== purD Phosphoribosylamine--glycine ligase in Mycolicibacterium smegmatis [MSMEG_5852] ==

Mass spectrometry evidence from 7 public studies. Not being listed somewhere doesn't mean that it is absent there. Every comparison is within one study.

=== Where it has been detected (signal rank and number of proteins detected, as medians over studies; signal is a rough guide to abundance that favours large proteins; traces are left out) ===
• cultured cells: rank 250 of 3200 (6 studies, 160 to 450)

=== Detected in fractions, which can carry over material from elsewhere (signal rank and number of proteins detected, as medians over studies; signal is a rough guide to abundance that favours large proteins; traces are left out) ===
• cultured cells, soluble fraction: rank 230 of 1600 (1 study)
• cultured cells, ribosomes: rank 730 of 3100 (1 study)